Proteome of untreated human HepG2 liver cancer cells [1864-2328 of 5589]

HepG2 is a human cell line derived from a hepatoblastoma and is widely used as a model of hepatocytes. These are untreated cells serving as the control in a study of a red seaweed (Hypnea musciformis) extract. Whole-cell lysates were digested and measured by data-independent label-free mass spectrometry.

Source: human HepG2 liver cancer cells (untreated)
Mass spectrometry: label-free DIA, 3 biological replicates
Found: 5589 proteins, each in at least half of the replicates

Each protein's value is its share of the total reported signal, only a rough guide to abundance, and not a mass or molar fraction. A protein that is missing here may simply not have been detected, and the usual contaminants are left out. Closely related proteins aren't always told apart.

| Gene | Accession | Amount (ppm) | Seen in |
| --- | --- | --- | --- |
| CASK | O14936 | 88 | 3/3 |
| KLC1 | Q07866 | 88 | 3/3 |
| SNX17 | Q15036 | 88 | 3/3 |
| GALNT1 | Q10472 | 88 | 3/3 |
| NOP14 | P78316 | 88 | 3/3 |
| TMEM106B | Q9NUM4 | 88 | 3/3 |
| ABCE1 | P61221 | 88 | 3/3 |
| MRPS30 | Q9NP92 | 88 | 3/3 |
| ZC3H4 | Q9UPT8 | 88 | 3/3 |
| NHERF1 | O14745 | 88 | 3/3 |
| PTGES2 | Q9H7Z7 | 88 | 3/3 |
| AHCYL1 | O43865 | 88 | 3/3 |
| SNRPC | P09234 | 88 | 3/3 |
| PREB | Q9HCU5 | 88 | 3/3 |
| ANXA7 | P20073 | 88 | 3/3 |
| CTSC | P53634 | 88 | 3/3 |
| VMA21 | Q3ZAQ7 | 88 | 3/3 |
| SMARCA1 | P28370 | 88 | 3/3 |
| UBE2M | P61081 | 87 | 3/3 |
| CAPN2 | P17655 | 87 | 3/3 |
| KDM1A | O60341 | 87 | 3/3 |
| PTDSS1 | P48651 | 87 | 3/3 |
| MRPL18 | Q9H0U6 | 87 | 3/3 |
| FADS2 | O95864 | 87 | 3/3 |
| MRPS26 | Q9BYN8 | 87 | 3/3 |
| NRAS/KRAS | P01111 | 87 | 3/3 |
| MIA2 | Q96PC5 | 87 | 3/3 |
| PARN | O95453 | 87 | 3/3 |
| KIN | O60870 | 87 | 3/3 |
| GABARAPL2 | P60520 | 87 | 3/3 |
| QTRT2 | Q9H974 | 87 | 3/3 |
| PSMG1 | O95456 | 87 | 3/3 |
| SAMHD1 | Q9Y3Z3 | 87 | 3/3 |
| URB1 | O60287 | 87 | 3/3 |
| ABCC2 | Q92887 | 87 | 3/3 |
| GCHFR | P30047 | 87 | 3/3 |
| MRPS27 | Q92552 | 87 | 3/3 |
| ARPC5L | Q9BPX5 | 87 | 3/3 |
| PGRMC1 | O00264 | 86 | 3/3 |
| RDH13 | Q8NBN7 | 86 | 3/3 |
| ITGA6 | P23229 | 86 | 3/3 |
| GSPT2 | Q8IYD1 | 86 | 3/3 |
| MAPK3 | P27361 | 86 | 3/3 |
| RRM1 | P23921 | 86 | 3/3 |
| TRIP12 | Q14669 | 86 | 3/3 |
| TACC1 | O75410 | 86 | 3/3 |
| AFDN | P55196 | 86 | 3/3 |
| EIF3F | O00303 | 86 | 3/3 |
| ICMT | O60725 | 86 | 3/3 |
| LARP1 | Q6PKG0 | 86 | 3/3 |
| CDH17 | Q12864 | 86 | 2/3 |
| HDAC2 | Q92769 | 86 | 3/3 |
| SAP30BP | Q9UHR5 | 86 | 3/3 |
| FERMT2 | Q96AC1 | 86 | 3/3 |
| UAP1 | Q16222 | 86 | 3/3 |
| APOL2 | Q9BQE5 | 86 | 3/3 |
| PRPF31 | Q8WWY3 | 86 | 3/3 |
| GAMT | Q14353 | 86 | 3/3 |
| PPP2CA | P67775 | 86 | 3/3 |
| DDX56 | Q9NY93 | 85 | 3/3 |
| EPDR1 | Q9UM22 | 85 | 3/3 |
| VPS4B | O75351 | 85 | 3/3 |
| ARG2 | P78540 | 85 | 3/3 |
| TPP2 | P29144 | 85 | 3/3 |
| CNPY3 | Q9BT09 | 85 | 3/3 |
| UTP15 | Q8TED0 | 85 | 3/3 |
| INTS8 | Q75QN2 | 85 | 3/3 |
| NUMA1 | Q14980 | 85 | 3/3 |
| MCM4 | P33991 | 85 | 3/3 |
| RANBP3 | Q9H6Z4 | 85 | 3/3 |
| DNPEP | Q9ULA0 | 85 | 3/3 |
| BMS1 | Q14692 | 85 | 3/3 |
| KHSRP | Q92945 | 84 | 3/3 |
| GLOD4 | Q9HC38 | 84 | 3/3 |
| PRRC2C | Q9Y520 | 84 | 3/3 |
| CPVL | Q9H3G5 | 84 | 3/3 |
| PYGL | P06737 | 84 | 3/3 |
| FARSA | Q9Y285 | 84 | 3/3 |
| EI24 | O14681 | 84 | 3/3 |
| WDR46 | O15213 | 84 | 3/3 |
| PDPR | Q8NCN5 | 84 | 3/3 |
| XPO4 | Q9C0E2 | 84 | 3/3 |
| RAB11B | Q15907 | 84 | 3/3 |
| HAGH | Q16775 | 84 | 3/3 |
| GBA1 | P04062 | 84 | 3/3 |
| GOPC | Q9HD26 | 84 | 3/3 |
| ANO6 | Q4KMQ2 | 84 | 3/3 |
| PRPSAP1 | Q14558 | 84 | 3/3 |
| PACSIN2 | Q9UNF0 | 84 | 3/3 |
| TSPAN3 | O60637 | 84 | 3/3 |
| MMS19 | Q96T76 | 84 | 3/3 |
| SEPHS1 | P49903 | 84 | 3/3 |
| AASS | Q9UDR5 | 84 | 3/3 |
| FUBP1 | Q96AE4 | 84 | 3/3 |
| STBD1 | O95210 | 84 | 3/3 |
| CYBA | P13498 | 84 | 3/3 |
| SUPT5H | O00267 | 83 | 3/3 |
| GFUS | Q13630 | 83 | 3/3 |
| MAP2K2 | P36507 | 83 | 3/3 |
| NDUFS4 | O43181 | 83 | 3/3 |
| LIG1 | P18858 | 83 | 3/3 |
| RBM22 | Q9NW64 | 83 | 3/3 |
| METTL3 | Q86U44 | 83 | 3/3 |
| PRC1 | O43663 | 83 | 3/3 |
| HMGCS2 | P54868 | 83 | 3/3 |
| PNP | P00491 | 83 | 3/3 |
| EMC2 | Q15006 | 83 | 3/3 |
| WDR36 | Q8NI36 | 83 | 3/3 |
| GPX1 | P07203 | 83 | 3/3 |
| MAT1A | Q00266 | 83 | 3/3 |
| ATP6V1H | Q9UI12 | 83 | 3/3 |
| CSRP1 | P21291 | 83 | 3/3 |
| MTIF2 | P46199 | 83 | 3/3 |
| SEPTIN6/SEPTIN11 | Q14141 | 83 | 3/3 |
| DUSP9 | Q99956 | 82 | 3/3 |
| PRPF38A | Q8NAV1 | 82 | 3/3 |
| PAF1 | Q8N7H5 | 82 | 3/3 |
| SMC1A | Q14683 | 82 | 3/3 |
| NDRG1 | Q92597 | 82 | 3/3 |
| SCO1 | O75880 | 82 | 3/3 |
| MPG | P29372 | 82 | 3/3 |
| PPP1CA | P62136 | 82 | 3/3 |
| PTPN11 | Q06124 | 82 | 3/3 |
| OCIAD1 | Q9NX40 | 82 | 3/3 |
| ACP2 | P11117 | 82 | 3/3 |
| CBX8 | Q9HC52 | 82 | 3/3 |
| MFSD8 | Q8NHS3 | 82 | 3/3 |
| UBE2K | P61086 | 82 | 3/3 |
| GNB2 | P62879 | 82 | 3/3 |
| ABHD14B | Q96IU4 | 82 | 3/3 |
| ELP1 | O95163 | 82 | 3/3 |
| LEMD2 | Q8NC56 | 82 | 3/3 |
| POLR2B | P30876 | 81 | 3/3 |
| SRM | P19623 | 81 | 3/3 |
| PSMG2 | Q969U7 | 81 | 3/3 |
| STXBP2 | Q15833 | 81 | 3/3 |
| IWS1 | Q96ST2 | 81 | 3/3 |
| RBM12 | Q9NTZ6 | 81 | 3/3 |
| MTCH1 | Q9NZJ7 | 81 | 3/3 |
| IPO9 | Q96P70 | 81 | 3/3 |
| EIF2B4 | Q9UI10 | 81 | 3/3 |
| ATP13A1 | Q9HD20 | 81 | 3/3 |
| PRCP | P42785 | 81 | 3/3 |
| TOP2B | Q02880 | 81 | 3/3 |
| SLC38A7 | Q9NVC3 | 81 | 3/3 |
| RCN2 | Q14257 | 81 | 3/3 |
| TPT1 | P13693 | 81 | 3/3 |
| MYADM | Q96S97 | 81 | 3/3 |
| FAM98B | Q52LJ0 | 81 | 3/3 |
| GGCT | O75223 | 81 | 3/3 |
| TASOR2 | Q5VWN6 | 80 | 2/3 |
| SCO2 | O43819 | 80 | 3/3 |
| AAAS | Q9NRG9 | 80 | 3/3 |
| ERG28 | Q9UKR5 | 80 | 3/3 |
| BDH2 | Q9BUT1 | 80 | 3/3 |
| WDR44 | Q5JSH3 | 80 | 3/3 |
| SMPD4 | Q9NXE4 | 80 | 3/3 |
| FUNDC2 | Q9BWH2 | 80 | 3/3 |
| NIPSNAP2 | O75323 | 80 | 3/3 |
| ATRN | O75882 | 80 | 3/3 |
| SLC1A4 | P43007 | 80 | 3/3 |
| IDH3G | P51553 | 80 | 3/3 |
| CPSF2 | Q9P2I0 | 80 | 3/3 |
| TIMM17B | O60830 | 80 | 3/3 |
| NUP153 | P49790 | 80 | 3/3 |
| CENPV | Q7Z7K6 | 80 | 3/3 |
| NDUFA12 | Q9UI09 | 80 | 3/3 |
| IDH3B | O43837 | 80 | 3/3 |
| BPTF | Q12830 | 80 | 3/3 |
| SUGT1 | Q9Y2Z0 | 80 | 3/3 |
| CPSF4 | O95639 | 80 | 3/3 |
| AP2M1 | Q96CW1 | 80 | 3/3 |
| BCCIP | Q9P287 | 80 | 3/3 |
| SMC2 | O95347 | 79 | 3/3 |
| DHRS7 | Q9Y394 | 79 | 3/3 |
| MRPS31 | Q92665 | 79 | 3/3 |
| DIAPH1 | O60610 | 79 | 3/3 |
| ECPAS | Q5VYK3 | 79 | 3/3 |
| THOC2 | Q8NI27 | 79 | 3/3 |
| RBBP9 | O75884 | 79 | 3/3 |
| NAE1 | Q13564 | 79 | 3/3 |
| PCCB | P05166 | 79 | 3/3 |
| CDKN2AIP | Q9NXV6 | 78 | 3/3 |
| TPMT | P51580 | 78 | 3/3 |
| WDR82 | Q6UXN9 | 78 | 3/3 |
| CCAR1 | Q8IX12 | 78 | 3/3 |
| MT-ND5 | P03915 | 78 | 3/3 |
| FXR1 | P51114 | 78 | 3/3 |
| NUP88 | Q99567 | 78 | 3/3 |
| MYORG | Q6NSJ0 | 78 | 3/3 |
| COPG2 | Q9UBF2 | 78 | 3/3 |
| SUPV3L1 | Q8IYB8 | 78 | 3/3 |
| PLPBP | O94903 | 78 | 3/3 |
| CPT2 | P23786 | 78 | 3/3 |
| IBA57 | Q5T440 | 78 | 3/3 |
| OXSR1 | O95747 | 78 | 3/3 |
| C6orf120 | Q7Z4R8 | 78 | 3/3 |
| GPD1 | P21695 | 77 | 3/3 |
| HEXA | P06865 | 77 | 3/3 |
| SLC25A12 | O75746 | 77 | 3/3 |
| ERLEC1 | Q96DZ1 | 77 | 3/3 |
| CPSF1 | Q10570 | 77 | 3/3 |
| TMED4 | Q7Z7H5 | 77 | 3/3 |
| MRPL23 | Q16540 | 77 | 3/3 |
| OSTF1 | Q92882 | 77 | 3/3 |
| C2orf72 | A6NCS6 | 77 | 3/3 |
| SMARCE1 | Q969G3 | 77 | 3/3 |
| STK11IP | Q8N1F8 | 77 | 3/3 |
| CDK1 | P06493 | 77 | 3/3 |
| MRPS21 | P82921 | 77 | 3/3 |
| GSTP1 | P09211 | 77 | 3/3 |
| SLC20A1 | Q8WUM9 | 77 | 3/3 |
| MVK | Q03426 | 77 | 3/3 |
| LUC7L3 | O95232 | 77 | 3/3 |
| MLYCD | O95822 | 77 | 3/3 |
| ATP2B1 | P20020 | 77 | 3/3 |
| BAG6 | P46379 | 77 | 3/3 |
| DNAJC19 | Q96DA6 | 77 | 3/3 |
| VWA8 | A3KMH1 | 77 | 3/3 |
| PPIL3 | Q9H2H8 | 76 | 3/3 |
| RAD50 | Q92878 | 76 | 3/3 |
| CEMIP2 | Q9UHN6 | 76 | 3/3 |
| FMO5 | P49326 | 76 | 3/3 |
| ENPP1 | P22413 | 76 | 3/3 |
| LPCAT2 | Q7L5N7 | 76 | 3/3 |
| MRPL28 | Q13084 | 76 | 3/3 |
| LIMA1 | Q9UHB6 | 76 | 3/3 |
| GNA11 | P29992 | 76 | 3/3 |
| RAD21 | O60216 | 76 | 3/3 |
| ATAD1 | Q8NBU5 | 76 | 3/3 |
| SLC30A7 | Q8NEW0 | 76 | 3/3 |
| CLYBL | Q8N0X4 | 76 | 3/3 |
| PQBP1 | O60828 | 76 | 3/3 |
| SDHD | O14521 | 76 | 3/3 |
| RAB35 | Q15286 | 76 | 3/3 |
| ESYT2 | A0FGR8 | 76 | 3/3 |
| VASP | P50552 | 76 | 3/3 |
| NCOA4 | Q13772 | 76 | 3/3 |
| ADD3 | Q9UEY8 | 76 | 3/3 |
| ITPR3 | Q14573 | 76 | 3/3 |
| ERGIC3 | Q9Y282 | 76 | 3/3 |
| GLE1 | Q53GS7 | 75 | 3/3 |
| RPL23A | P62750 | 75 | 3/3 |
| OSBPL8 | Q9BZF1 | 75 | 3/3 |
| ACBD3 | Q9H3P7 | 75 | 3/3 |
| GDAP1 | Q8TB36 | 75 | 3/3 |
| ATG4B | Q9Y4P1 | 75 | 3/3 |
| PYCR3 | Q53H96 | 75 | 3/3 |
| SLC19A1 | P41440 | 75 | 3/3 |
| LAMP2 | P13473 | 75 | 3/3 |
| CFL2 | Q9Y281 | 75 | 3/3 |
| OGFOD1 | Q8N543 | 75 | 3/3 |
| AP3M1 | Q9Y2T2 | 75 | 3/3 |
| PIK3C3 | Q8NEB9 | 75 | 3/3 |
| FAAH | O00519 | 75 | 3/3 |
| ANXA1 | P04083 | 75 | 3/3 |
| PTPRK | Q15262 | 75 | 3/3 |
| WBP11 | Q9Y2W2 | 75 | 3/3 |
| HPRT1 | P00492 | 75 | 3/3 |
| SEC24D | O94855 | 75 | 3/3 |
| MRI1 | Q9BV20 | 75 | 3/3 |
| PDE12 | Q6L8Q7 | 75 | 3/3 |
| MISP | Q8IVT2 | 75 | 3/3 |
| NDUFB1 | O75438 | 75 | 3/3 |
| PIR | O00625 | 75 | 3/3 |
| RPA1 | P27694 | 75 | 3/3 |
| SNAP23 | O00161 | 75 | 3/3 |
| CHCHD7 | Q9BUK0 | 75 | 3/3 |
| HNRNPLL | Q8WVV9 | 75 | 3/3 |
| DDX54 | Q8TDD1 | 75 | 3/3 |
| NHP2 | Q9NX24 | 75 | 3/3 |
| DYNC1LI1 | Q9Y6G9 | 74 | 3/3 |
| PREP | P48147 | 74 | 3/3 |
| ORMDL2 | Q53FV1 | 74 | 3/3 |
| DPYSL4 | O14531 | 74 | 3/3 |
| CLNS1A | P54105 | 74 | 3/3 |
| KDELR3 | O43731 | 74 | 3/3 |
| Ctbp1 | O88712 | 74 | 3/3 |
| FLII | Q13045 | 74 | 3/3 |
| PPP5C | P53041 | 74 | 3/3 |
| ALAD | P13716 | 74 | 3/3 |
| MRRF | Q96E11 | 74 | 3/3 |
| NAA50 | Q9GZZ1 | 74 | 3/3 |
| REEP6 | Q96HR9 | 74 | 3/3 |
| AMT | P48728 | 74 | 3/3 |
| UFL1 | O94874 | 74 | 3/3 |
| THEM6 | Q8WUY1 | 74 | 3/3 |
| CARS2 | Q9HA77 | 74 | 3/3 |
| DCDC2 | Q9UHG0 | 74 | 3/3 |
| DDX52 | Q9Y2R4 | 74 | 3/3 |
| MRPL9 | Q9BYD2 | 74 | 3/3 |
| SACM1L | Q9NTJ5 | 74 | 3/3 |
| NSA2 | O95478 | 74 | 3/3 |
| SCAF4 | O95104 | 73 | 3/3 |
| ALG9 | Q9H6U8 | 73 | 3/3 |
| PTPRA | P18433 | 73 | 3/3 |
| PRODH2 | Q9UF12 | 73 | 3/3 |
| FGFR4 | P22455 | 73 | 3/3 |
| TMPO | P42166 | 73 | 3/3 |
| DNAJC8 | O75937 | 73 | 3/3 |
| SUMO1 | P63165 | 73 | 3/3 |
| VPS52 | Q8N1B4 | 73 | 3/3 |
| DCTN2 | Q13561 | 73 | 3/3 |
| CAVIN2 | O95810 | 73 | 3/3 |
| GSTA1 | P08263 | 73 | 3/3 |
| TRIM27 | P14373 | 73 | 3/3 |
| TTYH3 | Q9C0H2 | 73 | 3/3 |
| EIF3J | O75822 | 73 | 3/3 |
| HACD2 | Q6Y1H2 | 73 | 3/3 |
| UGT2B7 | P16662 | 73 | 3/3 |
| MFAP1 | P55081 | 72 | 3/3 |
| RBM10 | P98175 | 72 | 3/3 |
| AP1G1 | O43747 | 72 | 3/3 |
| LYPLA2 | O95372 | 72 | 3/3 |
| PRPF4 | O43172 | 72 | 3/3 |
| ISCU | Q9H1K1 | 72 | 3/3 |
| CTNNBL1 | Q8WYA6 | 72 | 3/3 |
| DAG1 | Q14118 | 72 | 3/3 |
| TMEM245 | Q9H330 | 72 | 3/3 |
| RECQL | P46063 | 72 | 3/3 |
| TPX2 | Q9ULW0 | 72 | 3/3 |
| RFC1 | P35251 | 72 | 3/3 |
| HDAC1 | Q13547 | 72 | 3/3 |
| MT-ND1 | P03886 | 72 | 3/3 |
| IFNGR1 | P15260 | 72 | 3/3 |
| C1GALT1C1 | Q96EU7 | 72 | 3/3 |
| DHFR | P00374 | 72 | 3/3 |
| ATL2 | Q8NHH9 | 72 | 3/3 |
| INTS1 | Q8N201 | 71 | 3/3 |
| VPS25 | Q9BRG1 | 71 | 3/3 |
| WDR75 | Q8IWA0 | 71 | 3/3 |
| RMDN1 | Q96DB5 | 71 | 3/3 |
| GTF3C3 | Q9Y5Q9 | 71 | 3/3 |
| CUL3 | Q13618 | 71 | 3/3 |
| DRG1 | Q9Y295 | 71 | 3/3 |
| ADISSP | Q9GZN8 | 71 | 3/3 |
| MT-CYB | P00156 | 71 | 3/3 |
| ELOVL5 | Q9NYP7 | 71 | 3/3 |
| ZNF512B | Q96KM6 | 71 | 3/3 |
| STX5 | Q13190 | 71 | 3/3 |
| SPATA20 | Q8TB22 | 71 | 3/3 |
| MPI | P34949 | 71 | 3/3 |
| EEF1E1 | O43324 | 71 | 3/3 |
| RETREG3 | Q86VR2 | 71 | 3/3 |
| MRPL1 | Q9BYD6 | 71 | 3/3 |
| XAB2 | Q9HCS7 | 71 | 3/3 |
| ODR4 | Q5SWX8 | 71 | 3/3 |
| TMEM33 | P57088 | 71 | 3/3 |
| HSPA4L | O95757 | 71 | 3/3 |
| OVCA2 | Q8WZ82 | 71 | 3/3 |
| PHLDB3 | Q6NSJ2 | 71 | 3/3 |
| POLR1G | O15446 | 70 | 3/3 |
| PRKRA | O75569 | 70 | 3/3 |
| ARGLU1 | Q9NWB6 | 70 | 3/3 |
| USP39 | Q53GS9 | 70 | 3/3 |
| PRORP | O15091 | 70 | 3/3 |
| PEX14 | O75381 | 70 | 3/3 |
| DERA | Q9Y315 | 70 | 3/3 |
| UBE2I | P63279 | 70 | 3/3 |
| TRIM47 | Q96LD4 | 70 | 3/3 |
| SEC24A | O95486 | 70 | 3/3 |
| PGP | A6NDG6 | 70 | 3/3 |
| IMP4 | Q96G21 | 70 | 3/3 |
| MRPL12 | P52815 | 70 | 3/3 |
| UGT2A3 | Q6UWM9 | 70 | 3/3 |
| NPLOC4 | Q8TAT6 | 70 | 3/3 |
| MRPS23 | Q9Y3D9 | 70 | 3/3 |
| STARD3NL | O95772 | 70 | 3/3 |
| GTF2F2 | P13984 | 70 | 3/3 |
| CUL1 | Q13616 | 70 | 3/3 |
| MRPL46 | Q9H2W6 | 70 | 3/3 |
| NUP107 | P57740 | 70 | 3/3 |
| MKI67 | P46013 | 70 | 3/3 |
| COX7A2 | P14406 | 69 | 3/3 |
| ITM2C | Q9NQX7 | 69 | 3/3 |
| CYP2W1 | Q8TAV3 | 69 | 3/3 |
| CHERP | Q8IWX8 | 69 | 3/3 |
| CLUH | O75153 | 69 | 3/3 |
| NUSAP1 | Q9BXS6 | 69 | 3/3 |
| FCGRT | P55899 | 69 | 3/3 |
| TSNAX | Q99598 | 69 | 3/3 |
| RRS1 | Q15050 | 69 | 3/3 |
| APOOL | Q6UXV4 | 69 | 3/3 |
| ACO1 | P21399 | 69 | 3/3 |
| ORM1 | P02763 | 69 | 3/3 |
| NUDT4 | Q9NZJ9 | 69 | 3/3 |
| UBAP2 | Q5T6F2 | 69 | 3/3 |
| FN3KRP | Q9HA64 | 69 | 3/3 |
| CFAP45 | Q9UL16 | 69 | 3/3 |
| CRYL1 | Q9Y2S2 | 69 | 3/3 |
| BCS1L | Q9Y276 | 69 | 3/3 |
| NCLN | Q969V3 | 69 | 3/3 |
| SUGP2 | Q8IX01 | 69 | 3/3 |
| PCYT1A | P49585 | 69 | 3/3 |
| MRPL21 | Q7Z2W9 | 69 | 3/3 |
| YTHDF2 | Q9Y5A9 | 69 | 3/3 |
| AGPAT3 | Q9NRZ7 | 69 | 3/3 |
| DNAJC10 | Q8IXB1 | 68 | 3/3 |
| IDE | P14735 | 68 | 3/3 |
| PITPNB | P48739 | 68 | 3/3 |
| CASP2 | P42575 | 68 | 3/3 |
| TWF1 | Q12792 | 68 | 3/3 |
| MTSS2 | Q765P7 | 68 | 3/3 |
| UTP11 | Q9Y3A2 | 68 | 3/3 |
| PNPT1 | Q8TCS8 | 68 | 3/3 |
| RTKN | Q9BST9 | 68 | 3/3 |
| AKAP8 | O43823 | 68 | 3/3 |
| COPS7B | Q9H9Q2 | 68 | 3/3 |
| SPOUT1 | Q5T280 | 68 | 3/3 |
| WDR5 | P61964 | 68 | 3/3 |
| MIA3 | Q5JRA6 | 68 | 3/3 |
| PTBP3 | O95758 | 68 | 3/3 |
| SDHB | P21912 | 68 | 3/3 |
| MYO18A | Q92614 | 68 | 3/3 |
| CAST | P20810 | 68 | 3/3 |
| LLPH | Q9BRT6 | 68 | 3/3 |
| ADPRS | Q9NX46 | 68 | 3/3 |
| WNK1 | Q9H4A3 | 68 | 3/3 |
| ARL2 | P36404 | 68 | 3/3 |
| SPAG9 | O60271 | 67 | 3/3 |
| POGZ | Q7Z3K3 | 67 | 3/3 |
| PERP | Q96FX8 | 67 | 3/3 |
| MANBA | O00462 | 67 | 3/3 |
| STX17 | P56962 | 67 | 3/3 |
| APOO | Q9BUR5 | 67 | 3/3 |
| PELO | Q9BRX2 | 67 | 3/3 |
| AP3M2 | P53677 | 67 | 3/3 |
| NDFIP1 | Q9BT67 | 67 | 3/3 |
| KCT2 | Q8NC54 | 67 | 3/3 |
| VARS2 | Q5ST30 | 67 | 3/3 |
| TMEM120A | Q9BXJ8 | 67 | 3/3 |
| MTA2 | O94776 | 67 | 3/3 |
| ENAH | Q8N8S7 | 67 | 3/3 |
| LAMTOR3 | Q9UHA4 | 67 | 3/3 |
| MAPK14 | Q16539 | 67 | 3/3 |
| GOLIM4 | O00461 | 67 | 3/3 |
| ABRAXAS2 | Q15018 | 67 | 3/3 |
| TRIM71 | Q2Q1W2 | 67 | 3/3 |
| NBEAL2 | Q6ZNJ1 | 67 | 3/3 |
| ARSL | P51690 | 67 | 3/3 |
| SLC12A4 | Q9UP95 | 67 | 3/3 |
| HINT2 | Q9BX68 | 66 | 3/3 |
| PITRM1 | Q5JRX3 | 66 | 3/3 |
| NDUFA7 | O95182 | 66 | 3/3 |
| KYAT3 | Q6YP21 | 66 | 3/3 |
| MPZL1 | O95297 | 66 | 3/3 |
| FAM83H | Q6ZRV2 | 66 | 3/3 |
| RBM15 | Q96T37 | 66 | 3/3 |
| HGS | O14964 | 66 | 3/3 |
| AZGP1 | P25311 | 66 | 3/3 |
| AHCTF1 | Q8WYP5 | 66 | 3/3 |
| SORT1 | Q99523 | 66 | 3/3 |
| ADAM9 | Q13443 | 66 | 3/3 |
| HUWE1 | Q7Z6Z7 | 66 | 3/3 |
| VPS26B | Q4G0F5 | 66 | 3/3 |
| SLC27A2 | O14975 | 66 | 3/3 |
| ABCC1 | P33527 | 66 | 3/3 |
| YTHDC1 | Q96MU7 | 66 | 3/3 |
| SDCBP | O00560 | 66 | 3/3 |
| NIF3L1 | Q9GZT8 | 66 | 3/3 |
| TNS3 | Q68CZ2 | 66 | 3/3 |
| DNAJC9 | Q8WXX5 | 66 | 3/3 |
| ABCF2 | Q9UG63 | 65 | 3/3 |
| APP | P05067 | 65 | 3/3 |
| SORBS3 | O60504 | 65 | 3/3 |